# Latexin (LXN), Bos taurus

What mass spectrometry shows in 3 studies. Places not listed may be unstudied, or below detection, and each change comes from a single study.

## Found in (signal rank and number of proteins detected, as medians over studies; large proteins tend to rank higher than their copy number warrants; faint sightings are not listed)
- granulosa cells [rank 1100 of 4100 (1 study)]
- submandibular gland [rank 1200 of 3100 (1 study)]
- anterior pituitary [rank 2300 of 3800 (1 study)]

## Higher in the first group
- high plane of nutrition vs moderate plane of nutrition — anterior pituitary gland of 21-week-old Angus heifer calves — 1.6× (n=12)